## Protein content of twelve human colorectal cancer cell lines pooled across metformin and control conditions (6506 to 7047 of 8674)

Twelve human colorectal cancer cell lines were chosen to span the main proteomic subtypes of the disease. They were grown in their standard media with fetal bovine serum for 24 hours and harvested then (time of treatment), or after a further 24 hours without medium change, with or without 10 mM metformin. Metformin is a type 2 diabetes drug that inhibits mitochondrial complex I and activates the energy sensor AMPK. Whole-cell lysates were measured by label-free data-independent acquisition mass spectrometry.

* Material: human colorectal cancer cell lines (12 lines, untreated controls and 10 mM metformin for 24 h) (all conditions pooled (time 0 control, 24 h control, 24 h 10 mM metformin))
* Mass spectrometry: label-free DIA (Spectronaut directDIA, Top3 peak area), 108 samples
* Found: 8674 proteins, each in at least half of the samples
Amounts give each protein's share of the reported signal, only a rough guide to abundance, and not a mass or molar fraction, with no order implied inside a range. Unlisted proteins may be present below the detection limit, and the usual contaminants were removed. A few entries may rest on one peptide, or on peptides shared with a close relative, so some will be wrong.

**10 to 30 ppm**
Gene name	Name
ACSM3	Acyl-coenzyme A synthetase ACSM3, mitochondrial
ACTMAP	Actin maturation protease
AFAP1L2	Actin filament-associated protein 1-like 2
ALS2	Alsin
ANKRD52	Serine/threonine-protein phosphatase 6 regulatory ankyrin repeat subunit C
BET1	BET1 homolog
BTBD1	BTB/POZ domain-containing protein 1
CADPS2	Calcium-dependent secretion activator 2
CAMSAP2	Calmodulin-regulated spectrin-associated protein 2
CAVIN3	Caveolae-associated protein 3
CBFA2T2	Protein CBFA2T2
CCDC32	Coiled-coil domain-containing protein 32
CPEB4	Cytoplasmic polyadenylation element-binding protein 4
DROSHA	Ribonuclease 3
ECM1	Extracellular matrix protein 1
EP400	E1A-binding protein p400
ERICH1	Glutamate-rich protein 1
FAM111B	Serine protease FAM111B
FHIP2B	FHF complex subunit HOOK-interacting protein 2B
GALC	Galactocerebrosidase
GDPD1	Lysophospholipase D GDPD1
GLB1L2	Beta-galactosidase-1-like protein 2
GLCCI1	Glucocorticoid-induced transcript 1 protein
GORAB	RAB6-interacting golgin
GPAT4	Glycerol-3-phosphate acyltransferase 4
GPC3	Glypican-3
GPX8	Probable glutathione peroxidase 8
HAUS5	HAUS augmin-like complex subunit 5
HSPB8	Heat shock protein beta-8
IKBKB	Inhibitor of nuclear factor kappa-B kinase subunit beta
INTS6	Integrator complex subunit 6
KBTBD2	Kelch repeat and BTB domain-containing protein 2
LENG9	Leukocyte receptor cluster member 9
LRRC20	Leucine-rich repeat-containing protein 20
MADD	MAP kinase-activating death domain protein
MAFF	Transcription factor MafF
MAP3K4	Mitogen-activated protein kinase kinase kinase 4
MTHFSD	Methenyltetrahydrofolate synthase domain-containing protein
NEIL2	Endonuclease 8-like 2
PADI2	Protein-arginine deiminase type-2
PANK1	Pantothenate kinase 1
PARP2	Poly [ADP-ribose] polymerase 2
PCDH1	Protocadherin-1
PCF11	Pre-mRNA cleavage complex 2 protein Pcf11
PKIG	cAMP-dependent protein kinase inhibitor gamma
PLOD2	Procollagen-lysine,2-oxoglutarate 5-dioxygenase 2
PPP6R2	Serine/threonine-protein phosphatase 6 regulatory subunit 2
PRR5	Proline-rich protein 5
PTPRO	Receptor-type tyrosine-protein phosphatase O
R3HDM1	R3H domain-containing protein 1
RHBDD1	Rhomboid-related protein 4
RIC8B	Chaperone Ric-8B
RWDD2B	RWD domain-containing protein 2B
SCIN	Scinderin
SH2B1	SH2B adapter protein 1
SLC43A3	Equilibrative nucleobase transporter 1
SLC5A3	Sodium/myo-inositol cotransporter
SLC7A8	Large neutral amino acids transporter small subunit 2
SLC9A1	Sodium/hydrogen exchanger 1
SMIM7	Small integral membrane protein 7
SNX18	Sorting nexin-18
SPTBN2	Spectrin beta chain, non-erythrocytic 2
TAF1C	TATA box-binding protein-associated factor RNA polymerase I subunit C
TANGO6	Transport and Golgi organization protein 6 homolog
TRAPPC11	Trafficking protein particle complex subunit 11
TRIM38	E3 ubiquitin-protein ligase TRIM38
TWNK	Twinkle mtDNA helicase
WWP2	NEDD4-like E3 ubiquitin-protein ligase WWP2
ZBTB33	Transcriptional regulator Kaiso
ZHX1	Zinc fingers and homeoboxes protein 1
ZNF384	Zinc finger protein 384

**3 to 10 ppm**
Gene name	Description
AASS	Alpha-aminoadipic semialdehyde synthase, mitochondrial
ABHD17B	Alpha/beta hydrolase domain-containing protein 17B
ABHD5	1-acylglycerol-3-phosphate O-acyltransferase ABHD5
ABL2	Tyrosine-protein kinase ABL2
ACAD11	Acyl-CoA dehydrogenase family member 11
ADAT2	tRNA-specific adenosine deaminase 2
ADCY3	Adenylate cyclase type 3
ADGRG1	Adhesion G-protein coupled receptor G1
ADSS1	Adenylosuccinate synthetase isozyme 1
ALG10/ALG10B	Dol-P-Glc:Glc(2)Man(9)GlcNAc(2)-PP-Dol alpha-1,2-glucosyltransferase
ALG6	Dolichyl pyrophosphate Man9GlcNAc2 alpha-1,3-glucosyltransferase
ALKBH6	Probable RNA/DNA demethylase ALKBH6
ALOX5	Polyunsaturated fatty acid 5-lipoxygenase
ANKRD13A	Ankyrin repeat domain-containing protein 13A
ANKRD27	Ankyrin repeat domain-containing protein 27
ANKRD40	Ankyrin repeat domain-containing protein 40
ANKRD50	Ankyrin repeat domain-containing protein 50
ANKS1A	Ankyrin repeat and SAM domain-containing protein 1A
ANTKMT	Adenine nucleotide translocase lysine N-methyltransferase
AP4B1	AP-4 complex subunit beta-1
ARHGEF28	Rho guanine nucleotide exchange factor 28
ARID3B	AT-rich interactive domain-containing protein 3B
ARID4A	AT-rich interactive domain-containing protein 4A
ARL15	ADP-ribosylation factor-like protein 15
ARNT	Aryl hydrocarbon receptor nuclear translocator
ASB6	Ankyrin repeat and SOCS box protein 6
ASXL2	Putative Polycomb group protein ASXL2
ATP11A	Phospholipid-transporting ATPase IH
ATP11C	Phospholipid-transporting ATPase IG
ATXN1L	Ataxin-1-like
AXIN1	Axin-1
AZGP1	Zinc-alpha-2-glycoprotein
B3GALT5	Beta-1,3-galactosyltransferase 5
B4GALT4	Beta-1,4-galactosyltransferase 4
B4GALT6	Beta-1,4-galactosyltransferase 6
BAK1	Bcl-2 homologous antagonist/killer
BAZ1A	Bromodomain adjacent to zinc finger domain protein 1A
BCAP29	B-cell receptor-associated protein 29
BCAS1	Breast carcinoma-amplified sequence 1
BCAS3	BCAS3 microtubule associated cell migration factor
BLOC1S6	Biogenesis of lysosome-related organelles complex 1 subunit 6
BORCS5	BLOC-1-related complex subunit 5
BRCA1	Breast cancer type 1 susceptibility protein
BTBD2	BTB/POZ domain-containing protein 2
C12orf57	Protein C10
C19orf47	Uncharacterized protein C19orf47
C1QTNF3	Complement C1q tumor necrosis factor-related protein 3
C2orf72	Uncharacterized protein C2orf72
CA12	Carbonic anhydrase 12
CALCOCO1	Calcium-binding and coiled-coil domain-containing protein 1
CAMSAP1	Calmodulin-regulated spectrin-associated protein 1
CBX6	Chromobox protein homolog 6
CCDC85C	Coiled-coil domain-containing protein 85C
CCN1	CCN family member 1
CCPG1	Cell cycle progression protein 1
CDAN1	Codanin-1
CDC37L1	Hsp90 co-chaperone Cdc37-like 1
CDC42EP5	Cdc42 effector protein 5
CDCA7L	Cell division cycle-associated 7-like protein
CDH6	Cadherin-6
CDHR2	Cadherin-related family member 2
CEMIP	Cell migration-inducing and hyaluronan-binding protein
CENPF	Centromere protein F
CENPN	Centromere protein N
CENPU	Centromere protein U
CEP97	Centrosomal protein of 97 kDa
CES2	Cocaine esterase
CHD2	Chromodomain-helicase-DNA-binding protein 2
CHPT1	Cholinephosphotransferase 1
CHST14	Carbohydrate sulfotransferase 14
CHTF8	Chromosome transmission fidelity protein 8 homolog
CIAO3	Cytosolic iron-sulfur assembly component 3
CKAP2	Cytoskeleton-associated protein 2
CLK2	Dual specificity protein kinase CLK2
CLMP	CXADR-like membrane protein
CLN3	Battenin
CMTM4	CKLF-like MARVEL transmembrane domain-containing protein 4
CMTR2	Cap-specific mRNA (nucleoside-2'-O-)-methyltransferase 2
CNPY4	Protein canopy homolog 4
COBL	Protein cordon-bleu
COMMD1	COMM domain-containing protein 1
COMMD6	COMM domain-containing protein 6
COQ10B	Coenzyme Q-binding protein COQ10 homolog B, mitochondrial
CORO2B	Coronin-2B
COX11	Cytochrome c oxidase assembly protein COX11, mitochondrial
COX14	Cytochrome c oxidase assembly protein COX14
CPLX1	Complexin-1
CRADD	Death domain-containing protein CRADD
CSPP1	Centrosome and spindle pole-associated protein 1
CTBS	Di-N-acetylchitobiase
CTDNEP1	CTD nuclear envelope phosphatase 1
CTDSP1	Carboxy-terminal domain RNA polymerase II polypeptide A small phosphatase 1
CTDSPL2	CTD small phosphatase-like protein 2
CTSV	Cathepsin L2
CUEDC1	CUE domain-containing protein 1
CYB561	Transmembrane ascorbate-dependent reductase CYB561
CYBRD1	Plasma membrane ascorbate-dependent reductase CYBRD1
CYFIP2	Cytoplasmic FMR1-interacting protein 2
CYP4X1	Cytochrome P450 4X1
DAB2IP	Disabled homolog 2-interacting protein
DCP1B	mRNA-decapping enzyme 1B
DDX31	ATP-dependent DNA helicase DDX31
DDX60L	Probable ATP-dependent RNA helicase DDX60-like
DEF6	Differentially expressed in FDCP 6 homolog
DENND1A	DENN domain-containing protein 1A
DENND2D	DENN domain-containing protein 2D
DENND3	DENN domain-containing protein 3
DFFB	DNA fragmentation factor subunit beta
DHX32	Putative pre-mRNA-splicing factor ATP-dependent RNA helicase DHX32
DIPK2A	Divergent protein kinase domain 2A
DNAJB4	DnaJ homolog subfamily B member 4
DNMT3A	DNA (cytosine-5)-methyltransferase 3A
DTL	Denticleless protein homolog
DXO	Decapping and exoribonuclease protein
DYNC2I2	Cytoplasmic dynein 2 intermediate chain 2
EHD2	EH domain-containing protein 2
ELK1	ETS domain-containing protein Elk-1
ELMO2	Engulfment and cell motility protein 2
ELOA3D	Elongin-A3 member D
ELOVL7	Very long chain fatty acid elongase 7
EMSY	BRCA2-interacting transcriptional repressor EMSY
ENTR1	Endosome-associated-trafficking regulator 1
EPB41L4B	Band 4.1-like protein 4B
ERCC3	General transcription and DNA repair factor IIH helicase/translocase subunit XPB
EXOC6B	Exocyst complex component 6B
F2RL1	Proteinase-activated receptor 2
F9	Coagulation factor IX
FADS1	Acyl-CoA (8-3)-desaturase
FAM117B	Protein FAM117B
FAM120B	Constitutive coactivator of peroxisome proliferator-activated receptor gamma
FAP	Prolyl endopeptidase FAP
FASTKD3	FAST kinase domain-containing protein 3, mitochondrial
FBRS	Probable fibrosin-1
FBXL12	F-box/LRR-repeat protein 12
FBXO4	F-box only protein 4
FBXO45	F-box/SPRY domain-containing protein 1
FGF2	Fibroblast growth factor 2
FGFR1	Fibroblast growth factor receptor 1
FHIP1A	FHF complex subunit HOOK-interacting protein 1A
FHIP1B	FHF complex subunit HOOK-interacting protein 1B
FIRRM	FIGNL1-interacting regulator of recombination and mitosis
FOXJ2	Forkhead box protein J2
FOXJ3	Forkhead box protein J3
FOXO3	Forkhead box protein O3
FOXRED2	FAD-dependent oxidoreductase domain-containing protein 2
FRMD8	FERM domain-containing protein 8
FZD6	Frizzled-6
GAS6	Growth arrest-specific protein 6
GATC	Glutamyl-tRNA(Gln) amidotransferase subunit C, mitochondrial
GGT7	Glutathione hydrolase 7
GINS3	DNA replication complex GINS protein PSF3
GK5	Glycerol kinase 5
GLDC	Glycine dehydrogenase (decarboxylating), mitochondrial
GNPTAB	N-acetylglucosamine-1-phosphotransferase subunits alpha/beta
GPATCH1	G patch domain-containing protein 1
GPC4	Glypican-4
GPD1	Glycerol-3-phosphate dehydrogenase [NAD(+)], cytoplasmic
GPSM1	G-protein-signaling modulator 1
GSKIP	GSK3B-interacting protein
GTPBP8	GTP-binding protein 8
GUCY2C	Guanylyl cyclase C
HDDC3	Guanosine-3',5'-bis(diphosphate) 3'-pyrophosphohydrolase MESH1
HELB	DNA helicase B
HJURP	Holliday junction recognition protein
HLA-DRA	HLA class II histocompatibility antigen, DR alpha chain
HPS3	BLOC-2 complex member HPS3
HRG	Histidine-rich glycoprotein
HYCC2	Hyccin 2
ICOSLG	ICOS ligand
IDUA	Alpha-L-iduronidase
IFIH1	Interferon-induced helicase C domain-containing protein 1
IGF1R	Insulin-like growth factor 1 receptor
IGFBP2	Insulin-like growth factor-binding protein 2
IGSF3	Immunoglobulin superfamily member 3
IKBKG	NF-kappa-B essential modulator
INAVA	Innate immunity activator protein
ING5	Inhibitor of growth protein 5
INO80B	INO80 complex subunit B
INPP4A	Inositol polyphosphate-4-phosphatase type I A
INPP5A	Inositol polyphosphate-5-phosphatase A
INSR	Insulin receptor
IP6K1	Inositol hexakisphosphate kinase 1
IPO13	Importin-13
IRAK4	Interleukin-1 receptor-associated kinase 4
IRF2	Interferon regulatory factor 2
ITPKA	Inositol-trisphosphate 3-kinase A
ITPKB	Inositol-trisphosphate 3-kinase B
ITPKC	Inositol-trisphosphate 3-kinase C
JADE2	E3 ubiquitin-protein ligase Jade-2
JOSD2	Josephin-2
JUN	Transcription factor Jun
KANK1	KN motif and ankyrin repeat domain-containing protein 1
KAT2A	Histone acetyltransferase KAT2A
KCTD2	BTB/POZ domain-containing protein KCTD2
KCTD3	BTB/POZ domain-containing protein KCTD3
KDF1	Keratinocyte differentiation factor 1
KDM1B	Lysine-specific histone demethylase 2
KDM4A	Lysine-specific demethylase 4A
KHK	Ketohexokinase
KHNYN	Protein KHNYN
KIDINS220	Kinase D-interacting substrate of 220 kDa
KIF14	Kinesin-like protein KIF14
KIF15	Kinesin-like protein KIF15
KIF16B	Kinesin-like protein KIF16B
KLF4	Krueppel-like factor 4
KLHL22	Kelch-like protein 22
KMO	Kynurenine 3-monooxygenase
KXD1	KxDL motif-containing protein 1
LACC1	Purine nucleoside phosphorylase LACC1
LIAS	Lipoyl synthase, mitochondrial
LIMK2	LIM domain kinase 2
LMBRD2	G-protein coupled receptor-associated protein LMBRD2
LMTK2	Serine/threonine-protein kinase LMTK2
LPIN1	Phosphatidate phosphatase LPIN1
LPIN3	Phosphatidate phosphatase LPIN3
LRCH4	Leucine-rich repeat and calponin homology domain-containing protein 4
LRG1	Leucine-rich alpha-2-glycoprotein
LRP1	Prolow-density lipoprotein receptor-related protein 1
LRRC8E	Volume-regulated anion channel subunit LRRC8E
LTBR	Tumor necrosis factor receptor superfamily member 3
LZTR1	Leucine-zipper-like transcriptional regulator 1
MAF1	Repressor of RNA polymerase III transcription MAF1 homolog
MAGI1	Membrane-associated guanylate kinase, WW and PDZ domain-containing protein 1
MANSC1	MANSC domain-containing protein 1
MAP3K5	Mitogen-activated protein kinase kinase kinase 5
MAP4K2	Mitogen-activated protein kinase kinase kinase kinase 2
MAP7D3	MAP7 domain-containing protein 3
MAPK12	Mitogen-activated protein kinase 12
MARCHF6	E3 ubiquitin-protein ligase MARCHF6
MARVELD1	MARVEL domain-containing protein 1
MARVELD2	MARVEL domain-containing protein 2
MBLAC2	Acyl-coenzyme A thioesterase MBLAC2
MED27	Mediator of RNA polymerase II transcription subunit 27
MELK	Maternal embryonic leucine zipper kinase
MEST	Mesoderm-specific transcript homolog protein
MGRN1	E3 ubiquitin-protein ligase MGRN1
MIB1	E3 ubiquitin-protein ligase MIB1
MINDY4	Probable ubiquitin carboxyl-terminal hydrolase MINDY-4
MINK1	Misshapen-like kinase 1
MME	Neprilysin
MOB3A	MOB kinase activator 3A
MOCOS	Molybdenum cofactor sulfurase
MROH1	Maestro heat-like repeat-containing protein family member 1
MSH3	DNA mismatch repair protein Msh3
MTFR2	Mitochondrial fission regulator 2
MTMR3	Phosphatidylinositol-3,5-bisphosphate 3-phosphatase MTMR3
MTMR6	Phosphatidylinositol-3,5-bisphosphate 3-phosphatase MTMR6
MTMR9	Myotubularin-related protein 9
MUL1	Mitochondrial ubiquitin ligase activator of NFKB 1
MVB12B	Multivesicular body subunit 12B
MXRA7	Matrix-remodeling-associated protein 7
MYO19	Unconventional myosin-XIX
N4BP2	NEDD4-binding protein 2
NAAA	N-acylethanolamine-hydrolyzing acid amidase
NAF1	H/ACA ribonucleoprotein complex non-core subunit NAF1
NAT14	Probable N-acetyltransferase 14
NCOA3	Nuclear receptor coactivator 3
NCOA6	Nuclear receptor coactivator 6
NEPRO	Nucleolus and neural progenitor protein
NEURL4	Neuralized-like protein 4
NFXL1	NF-X1-type zinc finger protein NFXL1
NIPA1	Magnesium transporter NIPA1
NIPA2	Magnesium transporter NIPA2
NKIRAS2	NF-kappa-B inhibitor-interacting Ras-like protein 2
NLRP2	NACHT, LRR and PYD domains-containing protein 2
NMNAT3	Nicotinamide/nicotinic acid mononucleotide adenylyltransferase 3
NOTCH1	Neurogenic locus notch homolog protein 1
NR2F2	COUP transcription factor 2
NRDE2	Nuclear exosome regulator NRDE2
NSD3	Histone-lysine N-methyltransferase NSD3
NSMAF	Protein FAN
NTAQ1	Protein N-terminal glutamine amidohydrolase
NTHL1	Endonuclease III-like protein 1
ORMDL3	ORM1-like protein 3
OSTM1	Osteopetrosis-associated transmembrane protein 1
OXNAD1	Oxidoreductase NAD-binding domain-containing protein 1
PAAT	ATPase PAAT
PALM3	Paralemmin-3
PANK2	Pantothenate kinase 2, mitochondrial
PARP10	Protein mono-ADP-ribosyltransferase PARP10
PCGF2	Polycomb group RING finger protein 2
PCK1	Phosphoenolpyruvate carboxykinase, cytosolic [GTP]
PDE8A	High affinity cAMP-specific and IBMX-insensitive 3',5'-cyclic phosphodiesterase 8A
PDSS2	All trans-polyprenyl-diphosphate synthase PDSS2
PEX19	Peroxisomal biogenesis factor 19
PFDN4	Prefoldin subunit 4
PHF20L1	PHD finger protein 20-like protein 1
PHF3	PHD finger protein 3
PHLDB1	Pleckstrin homology-like domain family B member 1
PI3	Elafin
PI4K2B	Phosphatidylinositol 4-kinase type 2-beta
PIK3CB	Phosphatidylinositol 4,5-bisphosphate 3-kinase catalytic subunit beta isoform
PIKFYVE	1-phosphatidylinositol 3-phosphate 5-kinase
PIP5K1A	Phosphatidylinositol 4-phosphate 5-kinase type-1 alpha
PJA2	E3 ubiquitin-protein ligase Praja-2
PKMYT1	Membrane-associated tyrosine- and threonine-specific cdc2-inhibitory kinase
PLCD1	1-phosphatidylinositol 4,5-bisphosphate phosphodiesterase delta-1
PLEKHB2	Pleckstrin homology domain-containing family B member 2
PLEKHG6	Pleckstrin homology domain-containing family G member 6
PLPP3	Phospholipid phosphatase 3
PMS1	PMS1 protein homolog 1
PMS2	Mismatch repair endonuclease PMS2
POLD4	DNA polymerase delta subunit 4
POLR2M	DNA-directed RNA polymerase II subunit GRINL1A
POLR3E	DNA-directed RNA polymerase III subunit RPC5
POLR3K	DNA-directed RNA polymerase III subunit RPC10
POMGNT1	Protein O-linked-mannose beta-1,2-N-acetylglucosaminyltransferase 1
PPCDC	Phosphopantothenoylcysteine decarboxylase
PPP1R13B	Apoptosis-stimulating of p53 protein 1
PRAG1	Inactive tyrosine-protein kinase PRAG1
PSMC3IP	Homologous-pairing protein 2 homolog
PTPN13	Tyrosine-protein phosphatase non-receptor type 13
PTPN14	Tyrosine-protein phosphatase non-receptor type 14
PTRHD1	Putative peptidyl-tRNA hydrolase PTRHD1
PUSL1	tRNA pseudouridine synthase-like 1
PWWP2A	PWWP domain-containing protein 2A
QSOX1	Sulfhydryl oxidase 1
RAB12	Ras-related protein Rab-12
RAB3IL1	Guanine nucleotide exchange factor for Rab-3A
RABGAP1L	Rab GTPase-activating protein 1-like
RAD54L2	Helicase ARIP4
RALGPS2	Ras-specific guanine nucleotide-releasing factor RalGPS2
RANBP6	Ran-binding protein 6
RBFA	Putative ribosome-binding factor A, mitochondrial
RBIS	Ribosomal biogenesis factor
RBM41	RNA-binding protein 41
RBMX2	RNA-binding motif protein, X-linked 2
RBPJ	Recombining binding protein suppressor of hairless
RC3H1	Roquin-1
RCCD1	RCC1 domain-containing protein 1
RCHY1	RING finger and CHY zinc finger domain-containing protein 1
RELL1	RELT-like protein 1
RFTN1	Raftlin
RHOBTB3	Rho-related BTB domain-containing protein 3
RICTOR	Rapamycin-insensitive companion of mTOR
RILP	Rab-interacting lysosomal protein
RIPK3	Receptor-interacting serine/threonine-protein kinase 3
RIPOR1	Rho family-interacting cell polarization regulator 1
RMI1	RecQ-mediated genome instability protein 1
RNF149	E3 ubiquitin-protein ligase RNF149
RNF167	E3 ubiquitin-protein ligase RNF167
RNF34	E3 ubiquitin-protein ligase RNF34
RNPC3	RNA-binding region-containing protein 3
RPP38	Ribonuclease P protein subunit p38
RPS4Y1	Small ribosomal subunit protein eS4, Y isoform 1
RPS6KB2	Ribosomal protein S6 kinase beta-2
RREB1	Ras-responsive element-binding protein 1
RRN3	RNA polymerase I-specific transcription initiation factor RRN3
RSAD1	Radical S-adenosyl methionine domain-containing protein 1, mitochondrial
RUNX1	Runt-related transcription factor 1
RXRA	Retinoic acid receptor RXR-alpha
SAMD12	Sterile alpha motif domain-containing protein 12
SASS6	Spindle assembly abnormal protein 6 homolog
SBF1	Myotubularin-related protein 5
SCEL	Sciellin
SCML2	Sex comb on midleg-like protein 2
SDHAF3	Succinate dehydrogenase assembly factor 3, mitochondrial
SERPINE2	Glia-derived nexin
SESN2	Sestrin-2
SETDB1	Histone-lysine N-methyltransferase SETDB1
SFR1	Swi5-dependent recombination DNA repair protein 1 homolog
SH2D3A	SH2 domain-containing protein 3A
SH3BP2	SH3 domain-binding protein 2
SH3PXD2A	SH3 and PX domain-containing protein 2A
SHANK2	SH3 and multiple ankyrin repeat domains protein 2
SHROOM1	Protein Shroom1
SIPA1L3	Signal-induced proliferation-associated 1-like protein 3
SKA1	SKA complex subunit 1
SLC20A1	Sodium-dependent phosphate transporter 1
SLC30A6	Zinc transporter 6
SLC35B3	Adenosine 3'-phospho 5'-phosphosulfate transporter 2
SLC37A2	Glucose-6-phosphate exchanger SLC37A2
SLC38A2	Sodium-coupled neutral amino acid symporter 2
SLC39A10	Zinc transporter ZIP10
SLC46A1	Proton-coupled folate transporter
SLC9A7	Sodium/hydrogen exchanger 7
SLFN11	Schlafen family member 11
SMARCAD1	SWI/SNF-related matrix-associated actin-dependent regulator of chromatin subfamily A containing DEAD/H box 1
SMARCAL1	SWI/SNF-related matrix-associated actin-dependent regulator of chromatin subfamily A-like protein 1
SMIM12	Small integral membrane protein 12
SMPD1	Sphingomyelin phosphodiesterase
SNRNP48	U11/U12 small nuclear ribonucleoprotein 48 kDa protein
SNX16	Sorting nexin-16
SORT1	Sortilin
SOS1	Son of sevenless homolog 1
SP110	Sp110 nuclear body protein
SP6	Transcription factor Sp6
SPAG1	Sperm-associated antigen 1
SPIN2A/SPIN2B	Spindlin-2A
SPPL2B	Signal peptide peptidase-like 2B
SS18	Protein SSXT
SSH1	Protein phosphatase Slingshot homolog 1
STING1	Stimulator of interferon genes protein
STK17B	Serine/threonine-protein kinase 17B
STN1	CST complex subunit STN1
STYXL2	Serine/threonine/tyrosine-interacting-like protein 2
SUOX	Sulfite oxidase, mitochondrial
SURF2	Surfeit locus protein 2
SVIP	Small VCP/p97-interacting protein
SYNPO	Synaptopodin
SYT1	Synaptotagmin-1
SYTL1	Synaptotagmin-like protein 1
SYTL2	Synaptotagmin-like protein 2
SZT2	KICSTOR complex protein SZT2
TAB2	TGF-beta-activated kinase 1 and MAP3K7-binding protein 2
TAF5	Transcription initiation factor TFIID subunit 5
TAF5L	TAF5-like RNA polymerase II p300/CBP-associated factor-associated factor 65 kDa subunit 5L
TAF6L	TAF6-like RNA polymerase II p300/CBP-associated factor-associated factor 65 kDa subunit 6L
TAPT1	Transmembrane anterior posterior transformation protein 1 homolog
TBC1D1	TBC1 domain family member 1
TBC1D10A	TBC1 domain family member 10A
TCEAL3	Transcription elongation factor A protein-like 3
TCF3	Transcription factor E2-alpha
TEX30	Testis-expressed protein 30
TFPI	Tissue factor pathway inhibitor
TFPT	TCF3 fusion partner
TGFBRAP1	Transforming growth factor-beta receptor-associated protein 1
THADA	tRNA (32-2'-O)-methyltransferase regulator THADA
TICAM1	TIR domain-containing adapter molecule 1
TIMP2	Metalloproteinase inhibitor 2
TMEM106C	Transmembrane protein 106C
TMEM177	Transmembrane protein 177
TMEM237	Transmembrane protein 237
TMEM59	Transmembrane protein 59
TMEM69	Transmembrane protein 69
TMUB2	Transmembrane and ubiquitin-like domain-containing protein 2
TNFRSF10A	Tumor necrosis factor receptor superfamily member 10A
TOP3B	DNA topoisomerase 3-beta-1
TPST1	Protein-tyrosine sulfotransferase 1
TRAPPC6A	Trafficking protein particle complex subunit 6A
TREX1	Three-prime repair exonuclease 1
TRIO	Triple functional domain protein
TRMU	Mitochondrial tRNA-specific 2-thiouridylase 1
TRNAU1AP	tRNA selenocysteine 1-associated protein 1
TSEN54	tRNA-splicing endonuclease subunit Sen54
TTC13	Tetratricopeptide repeat protein 13
TTC21B	Tetratricopeptide repeat protein 21B
TTC9	Tetratricopeptide repeat protein 9A
TTK	Dual specificity protein kinase TTK
TTL	Tubulin--tyrosine ligase
TTMP	TPA-induced transmembrane protein
TUBGCP6	Gamma-tubulin complex component 6
TXNDC15	Thioredoxin domain-containing protein 15
UBE2J2	Ubiquitin-conjugating enzyme E2 J2
USP12	Ubiquitin carboxyl-terminal hydrolase 12
USP25	Ubiquitin carboxyl-terminal hydrolase 25
USP42	Ubiquitin carboxyl-terminal hydrolase 42
UTP11	Probable U3 small nucleolar RNA-associated protein 11
VARS2	Valine--tRNA ligase, mitochondrial
VEZT	Vezatin
VPS26C	Vacuolar protein sorting-associated protein 26C
VPS35L	VPS35 endosomal protein-sorting factor-like
VPS39	Vam6/Vps39-like protein
VRK2	Serine/threonine-protein kinase VRK2
WDR46	WD repeat-containing protein 46
WDR76	WD repeat-containing protein 76
WDR81	WD repeat-containing protein 81
WDR91	WD repeat-containing protein 91
WIPI1	WD repeat domain phosphoinositide-interacting protein 1
WNK2	Serine/threonine-protein kinase WNK2
WRAP73	WD repeat-containing protein WRAP73
XYLT2	Xylosyltransferase 2
YDJC	Carbohydrate deacetylase
ZBED1	E3 SUMO-protein ligase ZBED1
ZC3H7A	Zinc finger CCCH domain-containing protein 7A
ZCCHC10	Zinc finger CCHC domain-containing protein 10
ZFX	Zinc finger X-chromosomal protein
ZHX3	Zinc fingers and homeoboxes protein 3
ZKSCAN1	Zinc finger protein with KRAB and SCAN domains 1
ZNF316	Zinc finger protein 316
ZNF343	Zinc finger protein 343